ubp6, Ubiquitin carboxyl-terminal hydrolase 6 in Schizosaccharomyces pombe

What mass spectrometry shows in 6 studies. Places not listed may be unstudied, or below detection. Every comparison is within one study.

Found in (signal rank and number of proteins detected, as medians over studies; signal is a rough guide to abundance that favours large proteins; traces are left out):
cultured cells — rank 1100 of 2400 (4 studies, 770 to 1600)

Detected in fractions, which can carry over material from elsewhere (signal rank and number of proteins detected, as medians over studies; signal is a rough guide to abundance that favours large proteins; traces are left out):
cultured cells, culture medium — rank 730 of 2800 (1 study)

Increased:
fission yeast p41-nmt1:slp1 cells grown in EMM; thiamine (3 h, slp1 repression) vs no thiamine (3 h): 1.7× (n=4)
fission yeast p41-nmt1:slp1 cells grown in EMM; thiamine (4 h, slp1 repression) vs 0 h: 1.9× (n=4)
fission yeast p41-nmt1:slp1 cells grown in EMM; thiamine (5 h, slp1 repression) vs 0 h: 2.2× (n=4)
fission yeast p41-nmt1:slp1 cells grown in EMM; thiamine (6 h, slp1 repression) vs 0 h: 2.1× (n=4)

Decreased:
Schizosaccharomyces pombe whole-cell lysates; phosphate-free medium for 24 h vs before starvation: 1.5×